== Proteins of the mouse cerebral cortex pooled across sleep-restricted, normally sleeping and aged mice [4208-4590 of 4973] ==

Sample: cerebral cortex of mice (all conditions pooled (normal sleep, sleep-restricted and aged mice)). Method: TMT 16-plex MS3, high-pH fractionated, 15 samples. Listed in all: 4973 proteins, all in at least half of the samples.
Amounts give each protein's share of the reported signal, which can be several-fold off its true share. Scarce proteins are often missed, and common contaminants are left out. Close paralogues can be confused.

4208. Csmd3 CUB and sushi domain-containing protein 3  23 ppm
4209. Cfb Complement factor B  23 ppm
4210. Slc38a3 Sodium-coupled neutral amino acid transporter 3  23 ppm
4211. Hlcs Biotin--protein ligase  23 ppm
4212. Sympk Symplekin  23 ppm
4213. Kdm3b Lysine-specific demethylase 3B  23 ppm
4214. Pcdh10 Protocadherin 10  23 ppm
4215. Sdhc Succinate dehydrogenase cytochrome b560 subunit, mitochondrial  23 ppm
4216. Znf428 Zinc finger protein 428  23 ppm
4217. Rbm10 RNA-binding protein 10  22 ppm
4218. Fdft1 Squalene synthase  22 ppm
4219. Dr1 Protein Dr1  22 ppm
4220. Otud7b OTU domain-containing protein 7B  22 ppm
4221. Rapgefl1 Rap guanine nucleotide exchange factor-like 1  22 ppm
4222. Ehd2 EH domain-containing protein 2  22 ppm
4223. Coq6 Ubiquinone biosynthesis monooxygenase COQ6, mitochondrial  22 ppm
4224. Slc18a2 Synaptic vesicular amine transporter  22 ppm
4225. Vmn2r97 Vomeronasal 2, receptor 97  22 ppm
4226. Cx3cl1 Fractalkine  22 ppm
4227. Dvl1 Segment polarity protein dishevelled homolog DVL-1  22 ppm
4228. Pld2 Phospholipase D2  22 ppm
4229. Zfyve21 Zinc finger FYVE domain-containing protein 21  22 ppm
4230. Upf3b UPF3 regulator of nonsense transcripts homolog B (yeast)  22 ppm
4231. Wrnip1 ATPase WRNIP1  22 ppm
4232. Gemin5 Gem-associated protein 5  22 ppm
4233. Tmem245 Transmembrane protein 245  22 ppm
4234. Srp19 Signal recognition particle 19 kDa protein  22 ppm
4235. Fmo1 Flavin-containing monooxygenase 1  22 ppm
4236. Mrps11 Small ribosomal subunit protein uS11m  22 ppm
4237. Uros Uroporphyrinogen-III synthase  22 ppm
4238. Exoc6 Exocyst complex component 6  22 ppm
4239. Zfand1 AN1-type zinc finger protein 1  22 ppm
4240. Sh2b1 SH2B adapter protein 1  22 ppm
4241. Reln Reelin  22 ppm
4242. Ano10 Anoctamin-10  22 ppm
4243. Frmd4a FERM domain-containing protein 4A  22 ppm
4244. mt-Nd2 NADH-ubiquinone oxidoreductase chain 2  22 ppm
4245. Rasgrp1 RAS guanyl-releasing protein 1  22 ppm
4246. Mkln1 Muskelin  22 ppm
4247. Mrpl11 Large ribosomal subunit protein uL11m  22 ppm
4248. Fcho2 F-BAR domain only protein 2  22 ppm
4249. Strip2 Striatin-interacting proteins 2  22 ppm
4250. Golga4 Golgin subfamily A member 4  22 ppm
4251. Arpin Arpin  22 ppm
4252. Rasgef1a RasGEF domain family, member 1A  22 ppm
4253. Pdcd4 Programmed cell death protein 4  22 ppm
4254. Sorcs1 VPS10 domain-containing receptor SorCS1  22 ppm
4255. Erlin1 Erlin-1  22 ppm
4256. Mapkap1 Target of rapamycin complex 2 subunit MAPKAP1  22 ppm
4257. Cc2d1b Coiled-coil and C2 domain-containing protein 1B  22 ppm
4258. Fgd4 FYVE, RhoGEF and PH domain-containing protein 4  22 ppm
4259. Chrm3 Muscarinic acetylcholine receptor M3  22 ppm
4260. Ubxn1 UBX domain-containing protein 1  22 ppm
4261. Washc3 WASH complex subunit 3  22 ppm
4262. Tmem126a Transmembrane protein 126A  21 ppm
4263. Rit2 GTP-binding protein Rit2  21 ppm
4264. Rlbp1 Retinaldehyde-binding protein 1  21 ppm
4265. Ttc3 E3 ubiquitin-protein ligase TTC3  21 ppm
4266. Timm23 Mitochondrial import inner membrane translocase subunit Tim23  21 ppm
4267. Q9CYS6 Uncharacterized protein C2orf72 homolog  21 ppm
4268. Slc1a1 Excitatory amino acid transporter 3  21 ppm
4269. Lims1 LIM and senescent cell antigen-like-containing domain protein 1  21 ppm
4270. Cwc22 Pre-mRNA-splicing factor CWC22 homolog  21 ppm
4271. Phospho1 Phosphoethanolamine/phosphocholine phosphatase  21 ppm
4272. Rbmxl1 RNA binding motif protein, X-linked-like-1  21 ppm
4273. Igbp1 Immunoglobulin-binding protein 1  21 ppm
4274. Itih2 Inter-alpha-trypsin inhibitor heavy chain H2  21 ppm
4275. Ppp1r16a Protein phosphatase 1 regulatory subunit 16A  21 ppm
4276. Zfr2 Zinc finger RNA binding protein 2  21 ppm
4277. Sntb1 Beta-1-syntrophin  21 ppm
4278. Tapt1 Transmembrane anterior posterior transformation protein 1  21 ppm
4279. Cpsf6 Cleavage and polyadenylation specificity factor subunit 6  21 ppm
4280. Sipa1l2 Signal-induced proliferation-associated 1-like protein 2  21 ppm
4281. Fbxl15 F-box/LRR-repeat protein 15  21 ppm
4282. Abhd14b Putative protein-lysine deacylase ABHD14B  21 ppm
4283. Gng10 Guanine nucleotide-binding protein G(I)/G(S)/G(O) subunit gamma-10  21 ppm
4284. Cdh6 Cadherin-6  21 ppm
4285. Tnfrsf21 Tumor necrosis factor receptor superfamily member 21  21 ppm
4286. Mturn Maturin  21 ppm
4287. Klc4 Kinesin light chain 4  21 ppm
4288. Alpl Alkaline phosphatase, tissue-nonspecific isozyme  21 ppm
4289. Scrn2 Secernin-2  21 ppm
4290. Rell2 RELT-like protein 2  21 ppm
4291. Lrsam1 E3 ubiquitin-protein ligase LRSAM1  21 ppm
4292. Echdc2 Enoyl-CoA hydratase domain-containing protein 2, mitochondrial  21 ppm
4293. U2surp U2 snRNP-associated SURP motif-containing protein  21 ppm
4294. Gm56451 Predicted gene, 56451  21 ppm
4295. Kcnip3 Calsenilin  21 ppm
4296. Tmem263 Transmembrane protein 263  21 ppm
4297. Q91WE4 UPF0729 protein C18orf32 homolog  21 ppm
4298. Ppp1r37 Protein phosphatase 1 regulatory subunit 37  21 ppm
4299. Tmem50b Transmembrane protein 50B  21 ppm
4300. Tbce Tubulin-specific chaperone E  21 ppm
4301. GOLGA7B Golgin subfamily A member 7B  21 ppm
4302. Lrrtm3 Leucine-rich repeat transmembrane neuronal protein 3  20 ppm
4303. Slit1 Slit homolog 1 protein  20 ppm
4304. Glmn Glomulin  20 ppm
4305. Cplx3 Complexin-3  20 ppm
4306. Snrpa1 U2 small nuclear ribonucleoprotein A'  20 ppm
4307. Sbno1 Protein strawberry notch homolog 1  20 ppm
4308. Mrpl22 Large ribosomal subunit protein uL22m  20 ppm
4309. Creld2 Protein disulfide isomerase Creld2  20 ppm
4310. Dtnb Dystrobrevin beta  20 ppm
4311. Pik3cb Phosphatidylinositol 4,5-bisphosphate 3-kinase catalytic subunit beta isoform  20 ppm
4312. Mtus2 Microtubule-associated tumor suppressor candidate 2 homolog  20 ppm
4313. Rbbp5 Retinoblastoma-binding protein 5  20 ppm
4314. Panx2 Pannexin-2  20 ppm
4315. Fam151b Protein FAM151B  20 ppm
4316. Kcnab3 Voltage-gated potassium channel subunit beta-3  20 ppm
4317. Insyn2a Inhibitory synaptic factor 2A  20 ppm
4318. Shfl Shiftless antiviral inhibitor of ribosomal frameshifting protein homolog  20 ppm
4319. Eepd1 Endonuclease/exonuclease/phosphatase family domain-containing protein 1  20 ppm
4320. Dglucy D-glutamate cyclase, mitochondrial  20 ppm
4321. Nes Nestin  20 ppm
4322. Txndc9 Thioredoxin domain-containing protein 9  20 ppm
4323. Senp7 Sentrin-specific protease 7  20 ppm
4324. Cck Cholecystokinin  20 ppm
4325. Nptx2 Neuronal pentraxin-2  20 ppm
4326. Col3a1 Collagen alpha-1(III) chain  20 ppm
4327. Entpd5 Ectonucleoside triphosphate diphosphohydrolase 5  20 ppm
4328. Ankrd13d Ankyrin repeat domain-containing protein 13D  20 ppm
4329. Tmem106b Transmembrane protein 106B  20 ppm
4330. Ppp1r14b Protein phosphatase 1 regulatory subunit 14B  20 ppm
4331. Mtnd4 NADH-ubiquinone oxidoreductase chain 4  20 ppm
4332. Sf3b4 Splicing factor 3B subunit 4  20 ppm
4333. Dusp15 Dual specificity protein phosphatase 15  20 ppm
4334. Recql ATP-dependent DNA helicase Q1  20 ppm
4335. Npdc1 Neural proliferation differentiation and control protein 1  20 ppm
4336. Odr4 Protein odr-4 homolog  20 ppm
4337. Podxl2 Podocalyxin-like protein 2  20 ppm
4338. Porcn Protein-serine O-palmitoleoyltransferase porcupine  20 ppm
4339. Tab1 TGF-beta-activated kinase 1 and MAP3K7-binding protein 1  20 ppm
4340. Fuom Fucose mutarotase  20 ppm
4341. Mertk Tyrosine-protein kinase Mer  20 ppm
4342. Tex10 Testis-expressed protein 10  20 ppm
4343. Parvb Beta-parvin  20 ppm
4344. Ptbp3 Polypyrimidine tract-binding protein 3  20 ppm
4345. Smg9 Nonsense-mediated mRNA decay factor SMG9  20 ppm
4346. Tbl1xr1 F-box-like/WD repeat-containing protein TBL1XR1  20 ppm
4347. Exosc4 Exosome complex component RRP41  20 ppm
4348. Snx14 Sorting nexin-14  20 ppm
4349. Dnttip2 Deoxynucleotidyltransferase terminal-interacting protein 2  20 ppm
4350. Adhfe1 Hydroxyacid-oxoacid transhydrogenase, mitochondrial  20 ppm
4351. Syne2 Nesprin-2  20 ppm
4352. Bbs1 BBSome complex member BBS1  19 ppm
4353. Plg Plasminogen  19 ppm
4354. Mettl26 Methyltransferase-like 26  19 ppm
4355. Focad Focadhesin  19 ppm
4356. Pin4 Peptidyl-prolyl cis-trans isomerase NIMA-interacting 4  19 ppm
4357. Klhl3 Kelch-like protein 3  19 ppm
4358. Pacsin3 Protein kinase C and casein kinase II substrate protein 3  19 ppm
4359. Skic8 Superkiller complex protein 8  19 ppm
4360. Ythdc1 YTH domain-containing protein 1  19 ppm
4361. Tbc1d7 TBC1 domain family member 7  19 ppm
4362. Gpld1 Phosphatidylinositol-glycan-specific phospholipase D  19 ppm
4363. Commd4 COMM domain-containing protein 4  19 ppm
4364. Sec11a Signal peptidase complex catalytic subunit SEC11A  19 ppm
4365. Dars2 Aspartate--tRNA ligase, mitochondrial  19 ppm
4366. Shisa6 Protein shisa-6  19 ppm
4367. Clip3 CAP-Gly domain-containing linker protein 3  19 ppm
4368. Itih4 Inter alpha-trypsin inhibitor, heavy chain 4  19 ppm
4369. Rint1 RAD50-interacting protein 1  19 ppm
4370. Hacl1 2-hydroxyacyl-CoA lyase 1  19 ppm
4371. Scly Selenocysteine lyase  19 ppm
4372. Rbfox1/Rbfox2 RNA binding protein fox-1 homolog 1  19 ppm
4373. Prelp Prolargin  19 ppm
4374. Ppp4r3a Serine/threonine-protein phosphatase 4 regulatory subunit 3A  19 ppm
4375. C2cd5 C2 domain-containing protein 5  19 ppm
4376. Col6a3 Collagen alpha-3(VI) chain  19 ppm
4377. Golga5 Golgin subfamily A member 5  19 ppm
4378. Eif2b5 Translation initiation factor eIF2B subunit epsilon  19 ppm
4379. Opa3 Optic atrophy 3 protein homolog  19 ppm
4380. Mrps17 Small ribosomal subunit protein uS17m  19 ppm
4381. Wdr81 WD repeat-containing protein 81  19 ppm
4382. Uckl1 Uridine-cytidine kinase-like 1  19 ppm
4383. Q91WD4 UPF0415 protein C7orf25 homolog  19 ppm
4384. Stmn4 Stathmin-4  19 ppm
4385. Nosip Nitric oxide synthase-interacting protein  19 ppm
4386. Acvr1b Activin receptor type-1B  19 ppm
4387. Flrt3 Leucine-rich repeat transmembrane protein FLRT3  19 ppm
4388. Cnnm3 Metal transporter CNNM3  19 ppm
4389. Snx15 Sorting nexin-15  19 ppm
4390. Ubl3 Ubiquitin-like protein 3  19 ppm
4391. Kcnh1 Voltage-gated delayed rectifier potassium channel KCNH1  19 ppm
4392. Sntb2 Beta-2-syntrophin  19 ppm
4393. Q91V76 Ester hydrolase C11orf54 homolog  19 ppm
4394. Atg12 Ubiquitin-like protein ATG12  19 ppm
4395. Slc25a40 Mitochondrial glutathione transporter SLC25A40  19 ppm
4396. Cirbp Cold-inducible RNA-binding protein  19 ppm
4397. Bcar1 Breast cancer anti-estrogen resistance protein 1  19 ppm
4398. Tango2 Transport and Golgi organization 2 homolog  19 ppm
4399. Rbfox3 RNA binding protein fox-1 homolog 3  19 ppm
4400. Emc4 ER membrane protein complex subunit 4  19 ppm
4401. Homer3 Homer protein homolog 3  19 ppm
4402. Phldb1 Pleckstrin homology-like domain family B member 1  19 ppm
4403. Islr2 Immunoglobulin superfamily containing leucine-rich repeat protein 2  19 ppm
4404. Gnl3/Ckap4/Ccdc157 Guanine nucleotide-binding protein-like 3  19 ppm
4405. Ptgs1 Prostaglandin G/H synthase 1  19 ppm
4406. Pxn Paxillin  19 ppm
4407. Uqcc2 Ubiquinol-cytochrome c reductase complex assembly factor 2  19 ppm
4408. Tcf25 Ribosome quality control complex subunit TCF25  19 ppm
4409. Tmem271rt Transmembrane 217, retrotransposed  19 ppm
4410. Dhx57 Putative ATP-dependent RNA helicase DHX57  19 ppm
4411. H1f10 H1 histone family, member X  19 ppm
4412. Lsp1 Lymphocyte-specific protein 1  18 ppm
4413. Rps6ka1 Ribosomal protein S6 kinase alpha-1  18 ppm
4414. Wdsub1 WD repeat, SAM and U-box domain-containing protein 1  18 ppm
4415. Tmem229a Transmembrane protein 229A  18 ppm
4416. Pisd Phosphatidylserine decarboxylase proenzyme, mitochondrial  18 ppm
4417. Uvrag UV radiation resistance-associated protein  18 ppm
4418. Ccdc90b Coiled-coil domain-containing protein 90B, mitochondrial  18 ppm
4419. Cntn3 Contactin-3  18 ppm
4420. Abhd3 Phospholipase ABHD3  18 ppm
4421. Doc2a Double C2-like domain-containing protein alpha  18 ppm
4422. Gabrd Gamma-aminobutyric acid receptor subunit delta  18 ppm
4423. Ssh2 Protein phosphatase Slingshot homolog 2  18 ppm
4424. Hdgfl2 Hepatoma-derived growth factor-related protein 2  18 ppm
4425. Ulk3 Serine/threonine-protein kinase ULK3  18 ppm
4426. Gosr2 Golgi SNAP receptor complex member 2  18 ppm
4427. Fam241b Protein FAM241B  18 ppm
4428. Rpap1 RNA polymerase II-associated protein 1  18 ppm
4429. Nyap2 Neuronal tyrosine-phosphorylated phosphoinositide-3-kinase adapter 2  18 ppm
4430. Sytl2 Synaptotagmin-like protein 2  18 ppm
4431. Cog8 Conserved oligomeric Golgi complex subunit 8  18 ppm
4432. Herc2 E3 ubiquitin-protein ligase HERC2  18 ppm
4433. Gpr89 Golgi pH regulator  18 ppm
4434. Ears2 Nondiscriminating glutamyl-tRNA synthetase EARS2, mitochondrial  18 ppm
4435. Specc1l Cytospin-A  18 ppm
4436. Nelfb Negative elongation factor B  18 ppm
4437. Spin1 Spindlin-1  18 ppm
4438. Pkn1 Serine/threonine-protein kinase N1  18 ppm
4439. Chchd4 Mitochondrial intermembrane space import and assembly protein 40  18 ppm
4440. Hars2 Histidine--tRNA ligase, mitochondrial  18 ppm
4441. Rbm3 RNA-binding protein 3  18 ppm
4442. Gigyf2 GRB10-interacting GYF protein 2  18 ppm
4443. Mical1 [F-actin]-monooxygenase MICAL1  18 ppm
4444. Gpc5 Glypican-5  18 ppm
4445. Ints3 Integrator complex subunit 3  18 ppm
4446. Kcnq3 Potassium voltage-gated channel subfamily KQT member 3  18 ppm
4447. Dhcr7 7-dehydrocholesterol reductase  18 ppm
4448. Pex1 Peroxisomal ATPase PEX1  18 ppm
4449. Ncor1 Nuclear receptor corepressor 1  18 ppm
4450. Vma21 Vacuolar ATPase assembly integral membrane protein Vma21  18 ppm
4451. Pdcl3 Phosducin-like protein 3  18 ppm
4452. Tmub1 Transmembrane and ubiquitin-like domain-containing protein 1  18 ppm
4453. Bcl11b B-cell lymphoma/leukemia 11B  18 ppm
4454. Akap8l A-kinase anchor protein 8-like  18 ppm
4455. Rad50 DNA repair protein RAD50  17 ppm
4456. Fam185a Protein FAM185A  17 ppm
4457. Dock11 Dedicator of cytokinesis protein 11  17 ppm
4458. Ankrd34b Ankyrin repeat domain-containing protein 34B  17 ppm
4459. Plekho2 Pleckstrin homology domain-containing family O member 2  17 ppm
4460. Samd4b Protein Smaug homolog 2  17 ppm
4461. Dop1b Protein DOP1B  17 ppm
4462. Dcaf1 DDB1- and CUL4-associated factor 1  17 ppm
4463. Aar2 Protein AAR2 homolog  17 ppm
4464. Rpe Ribulose-phosphate 3-epimerase  17 ppm
4465. Rps6ka2 Ribosomal protein S6 kinase alpha-2  17 ppm
4466. Arap2 Arf-GAP with Rho-GAP domain, ANK repeat and PH domain-containing protein 2  17 ppm
4467. Trpm3 Transient receptor potential cation channel subfamily M member 3  17 ppm
4468. Eps8l2 Epidermal growth factor receptor kinase substrate 8-like protein 2  17 ppm
4469. Arhgap12 Rho GTPase-activating protein 12  17 ppm
4470. Rer1 Protein RER1  17 ppm
4471. Lrrtm1 Leucine-rich repeat transmembrane neuronal protein 1  17 ppm
4472. Ankh Mineralization regulator ANKH  17 ppm
4473. Gpaa1 GPI-anchor transamidase component GPAA1  17 ppm
4474. Smg8 Nonsense-mediated mRNA decay factor SMG8  17 ppm
4475. Ptpre Receptor-type tyrosine-protein phosphatase epsilon  17 ppm
4476. Rtf1 RNA polymerase-associated protein RTF1 homolog  17 ppm
4477. Rps6kc1 Ribosomal protein S6 kinase delta-1  17 ppm
4478. Slitrk5 SLIT and NTRK-like protein 5  17 ppm
4479. Sart1 U4/U6.U5 tri-snRNP-associated protein 1  17 ppm
4480. Fam163b Protein FAM163B  17 ppm
4481. Mon1a Vacuolar fusion protein MON1 homolog A  17 ppm
4482. Ubqln4 Ubiquilin-4  17 ppm
4483. Cdc40 Pre-mRNA-processing factor 17  17 ppm
4484. Cpeb2 Cytoplasmic polyadenylation element-binding protein 2  17 ppm
4485. Tmem120a Transmembrane protein 120A  17 ppm
4486. Fbxo44 F-box only protein 44  17 ppm
4487. Csnk1g2 Casein kinase I isoform gamma-2  17 ppm
4488. Trip11 Thyroid hormone receptor interactor 11  17 ppm
4489. Tspan9 Tetraspanin-9  17 ppm
4490. Bsdc1 BSD domain-containing protein 1  17 ppm
4491. Grk6 G protein-coupled receptor kinase 6  17 ppm
4492. Nbas Neuroblastoma amplified sequence  17 ppm
4493. Il1rap Interleukin-1 receptor accessory protein  17 ppm
4494. Arhgef26 Rho guanine nucleotide exchange factor 26  17 ppm
4495. Pde8a High affinity cAMP-specific and IBMX-insensitive 3',5'-cyclic phosphodiesterase 8A  17 ppm
4496. Dop1a Protein DOP1A  17 ppm
4497. Nup35 Nucleoporin NUP35  17 ppm
4498. Zswim8 Zinc finger SWIM domain-containing protein 8  17 ppm
4499. Dennd5a DENN domain-containing protein 5A  17 ppm
4500. Slc43a2 Large neutral amino acids transporter small subunit 4  17 ppm
4501. Oxt Oxytocin-neurophysin 1  17 ppm
4502. Gna12 Guanine nucleotide-binding protein subunit alpha-12  17 ppm
4503. Znf365 Protein ZNF365  17 ppm
4504. Pex6 Peroxisomal ATPase PEX6  17 ppm
4505. Cog4 Conserved oligomeric Golgi complex subunit 4  17 ppm
4506. Xab2 Pre-mRNA-splicing factor SYF1  17 ppm
4507. Pla2g7 Platelet-activating factor acetylhydrolase  17 ppm
4508. Tnrc6b Trinucleotide repeat-containing gene 6B protein  17 ppm
4509. Tbc1d5 TBC1 domain family member 5  17 ppm
4510. Daglb Diacylglycerol lipase-beta  17 ppm
4511. Cmip C-Maf-inducing protein  17 ppm
4512. Aftph Aftiphilin  17 ppm
4513. Mrpl44 Large ribosomal subunit protein mL44  16 ppm
4514. Ankle2 Ankyrin repeat and LEM domain-containing protein 2  16 ppm
4515. Mrpl9 Large ribosomal subunit protein bL9m  16 ppm
4516. Clic6 Chloride intracellular channel protein 6  16 ppm
4517. Gla Alpha-galactosidase A  16 ppm
4518. Arhgef17 Rho guanine nucleotide exchange factor 17  16 ppm
4519. Samd8 Sphingomyelin synthase-related protein 1  16 ppm
4520. Rbm17 Splicing factor 45  16 ppm
4521. Aktip AKT-interacting protein  16 ppm
4522. Ctnnbl1 Beta-catenin-like protein 1  16 ppm
4523. Lrfn3 Leucine-rich repeat and fibronectin type-III domain-containing protein 3  16 ppm
4524. Gdap2 Ganglioside-induced differentiation-associated protein 2  16 ppm
4525. Lyplal1 Lysophospholipase-like protein 1  16 ppm
4526. Rufy2 RUN and FYVE domain-containing protein 2  16 ppm
4527. Serpinh1 Serpin H1  16 ppm
4528. Anapc4 Anaphase-promoting complex subunit 4  16 ppm
4529. Il6st Interleukin-6 receptor subunit beta  16 ppm
4530. Ptpn12 Tyrosine-protein phosphatase non-receptor type 12  16 ppm
4531. Bag4 BAG family molecular chaperone regulator 4  16 ppm
4532. Nrp1 Neuropilin-1  16 ppm
4533. Rmnd5a E3 ubiquitin-protein ligase RMND5A  16 ppm
4534. Sidt1 SID1 transmembrane family member 1  16 ppm
4535. Tpcn1 Two pore calcium channel protein 1  16 ppm
4536. Stx18 Syntaxin-18  16 ppm
4537. Ppcs Phosphopantothenate--cysteine ligase  16 ppm
4538. Rps21 Small ribosomal subunit protein eS21  16 ppm
4539. Msi2 RNA-binding protein Musashi homolog 2  16 ppm
4540. Vldlr Very low-density lipoprotein receptor  16 ppm
4541. Msto1 Protein misato homolog 1  16 ppm
4542. Prr7 Proline-rich protein 7  16 ppm
4543. Terf2 Telomeric repeat-binding factor 2  16 ppm
4544. Mcf2l Guanine nucleotide exchange factor DBS  16 ppm
4545. Spta1 Spectrin alpha chain, erythrocytic 1  16 ppm
4546. Ssbp2 Single-stranded DNA-binding protein 2  16 ppm
4547. Slc29a1 Equilibrative nucleoside transporter 1  16 ppm
4548. Lsm8 U6 snRNA-associated Sm-like protein LSm8  16 ppm
4549. Lamtor1 Ragulator complex protein LAMTOR1  16 ppm
4550. B3gat3 Galactosylgalactosylxylosylprotein 3-beta-glucuronosyltransferase 3  16 ppm
4551. Ggt5 Glutathione hydrolase 5 proenzyme  16 ppm
4552. Inpp5f Phosphatidylinositide phosphatase SAC2  16 ppm
4553. Rcc1 Regulator of chromosome condensation  16 ppm
4554. Q8VE95 UPF0598 protein C8orf82 homolog  16 ppm
4555. Aldh1a2 Retinal dehydrogenase 2  16 ppm
4556. Ythdf2 YTH domain-containing family protein 2  16 ppm
4557. Fgf13 Fibroblast growth factor 13  16 ppm
4558. Dnajc2 DnaJ homolog subfamily C member 2  16 ppm
4559. Ttc39c Tetratricopeptide repeat protein 39C  16 ppm
4560. Slc4a7 Sodium bicarbonate cotransporter 3  16 ppm
4561. Ptk7 Inactive tyrosine-protein kinase 7  16 ppm
4562. Wwc1 Protein KIBRA  16 ppm
4563. Brcc3 Lys-63-specific deubiquitinase BRCC36  16 ppm
4564. Slc14a1 Urea transporter 1  16 ppm
4565. Fam210b Protein FAM210B, mitochondrial  16 ppm
4566. Tspan14 Tetraspanin-14  15 ppm
4567. Hdac5 Histone deacetylase 5  15 ppm
4568. Sugct Succinyl-CoA:glutarate CoA-transferase  15 ppm
4569. Zdhhc8 Palmitoyltransferase ZDHHC8  15 ppm
4570. Pwp1 Periodic tryptophan protein 1 homolog  15 ppm
4571. Etnppl Ethanolamine-phosphate phospho-lyase  15 ppm
4572. Timm29 Mitochondrial import inner membrane translocase subunit Tim29  15 ppm
4573. Nipbl Nipped-B-like protein  15 ppm
4574. Tmem87a Transmembrane protein 87A  15 ppm
4575. Snrpd1 Small nuclear ribonucleoprotein Sm D1  15 ppm
4576. Rap2c Ras-related protein Rap-2c  15 ppm
4577. Bpnt2 Golgi-resident adenosine 3',5'-bisphosphate 3'-phosphatase  15 ppm
4578. Golph3 Golgi phosphoprotein 3  15 ppm
4579. Itpk1 Inositol-tetrakisphosphate 1-kinase  15 ppm
4580. Gpc6 Glypican-6  15 ppm
4581. Xrcc5 X-ray repair cross-complementing protein 5  15 ppm
4582. C9orf72 Guanine nucleotide exchange factor C9orf72 homolog  15 ppm
4583. Mlip Muscular LMNA-interacting protein  15 ppm
4584. Golga7 Golgin subfamily A member 7  15 ppm
4585. Ppp1r14c Protein phosphatase 1 regulatory subunit 14C  15 ppm
4586. Cxadr Coxsackievirus and adenovirus receptor homolog  15 ppm
4587. Rrm2b Ribonucleoside-diphosphate reductase subunit M2 B  15 ppm
4588. Gsto1 Glutathione S-transferase omega-1  15 ppm
4589. Sun2 SUN domain-containing protein 2  15 ppm
4590. Anxa1 Annexin A1  15 ppm